Arabidopsis thaliana EXA1 – Protein ESSENTIAL FOR POTEXVIRUS ACCUMULATION 1

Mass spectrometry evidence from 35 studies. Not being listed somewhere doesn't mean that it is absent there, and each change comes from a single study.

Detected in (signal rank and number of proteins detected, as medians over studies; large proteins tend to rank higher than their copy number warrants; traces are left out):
  cell suspension culture	no. 1600 of 4800 (1 study)
  embryo	no. 1100 of 1900 (1 study)
  seedling	no. 1900 of 5000 (11 studies, middle half 1300 to 2200)
  seed	no. 1900 of 4600 (2 studies, 890 to 2900)
  rosette	no. 1500 of 2500 (1 study)
  leaf	no. 1800 of 3600 (2 studies, 1300 to 2400)
  whole plant	no. 2100 of 4800 (4 studies, 1700 to 2900)
  shoot	no. 2100 of 4400 (3 studies, 1700 to 3200)
  mature pollen	no. 2100 of 3700 (1 study)
  root	no. 2700 of 6200 (2 studies, 2300 to 3200)
  cultured cells	no. 2800 of 5100 (2 studies, 2100 to 3500)
  leaf epidermis (Arabidopsis thaliana with Fusarium graminearum)	no. 2500 of 3600 (1 study)
  leaf epidermis	no. 2500 of 3700 (1 study)

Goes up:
  phosphate vs phosphate-starved, in Arabidopsis thaliana suspension cell cultures: 1.9× (n=4)
  pNHP1 line vs wild type, in leaves of 28-day-old Arabidopsis thaliana plants: 1.8× (n=3)
  pNHP2 line vs wild type, in leaves of 28-day-old Arabidopsis thaliana plants: 2.2× (n=3)
  72 h vs 48 h after imbibition, in seeds of Arabidopsis thaliana Col-0: 2.5× (n=3)
  Cvi-0 vs Col-0, imbibed seeds, polysomal fraction, in seeds of Arabidopsis thaliana accession Cvi-0 vs seeds of Arabidopsis thaliana accession Col-0: 3× (n=3)
  var1-1 mutant vs wild type, under cold stress at 12 °C, in whole Arabidopsis thaliana plants: 2× (n=3)
  nitrogen starvation vs control with nitrogen, in atg5 knockout, in Arabidopsis thaliana plants: 1.7× (n=4)
  nitrogen starvation vs control with nitrogen, in atg7 knockout, in Arabidopsis thaliana plants: 1.9× (n=4)

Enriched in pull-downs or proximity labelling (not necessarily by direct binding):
  BIN2-YFP-TurboID vs YFP-YFP-TurboID proximity labeling, in transgenic Arabidopsis thaliana seedlings expressing TurboID fusions, grown 16 days on 14N or 15N medium: 15× (n=2)
  GFP-AGO1 pull-down vs Col-0 (no GFP) control pull-down, both after 1 h at 37°C, in anti-GFP pull-downs from Arabidopsis thaliana seedlings: quantified only in GFP-AGO1 bait (n=4)
  PNET1-TurboID pull-down vs wild type, in streptavidin pull-downs of biotinylated proteins from 4-day-old Arabidopsis thaliana seedlings: quantified only in PNET1-TurboID (n=2)

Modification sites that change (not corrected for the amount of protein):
  K1145 ubiquitination (K-ε-GG) (Q9FMM3): dexamethasone (10 µM, 6 h, VND7 induction) vs mock, in VND7-VP16-GR line, in 10-day-old Arabidopsis thaliana seedlings: 1.9× higher (n=4)
  S716 and/or S719 phosphorylation (Q9FMM3): phosphate vs phosphate-starved, in Arabidopsis thaliana suspension cell cultures: quantified only in phosphate (n=4)